Drosophila melanogaster CG1109 (CG1109, isoform A)

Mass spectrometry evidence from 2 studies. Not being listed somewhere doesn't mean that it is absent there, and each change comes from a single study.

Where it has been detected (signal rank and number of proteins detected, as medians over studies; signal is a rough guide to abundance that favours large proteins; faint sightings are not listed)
  S2R+ cells — no. 2900 of 4200 (1 study)

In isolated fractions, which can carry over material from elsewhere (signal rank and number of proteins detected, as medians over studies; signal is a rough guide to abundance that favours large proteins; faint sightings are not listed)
  embryo, nucleus — no. 820 of 3600 (1 study)

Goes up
  Fl(2)d knockdown vs lacZ control knockdown [Drosophila S2R+ cells]: 1.5× (n=4)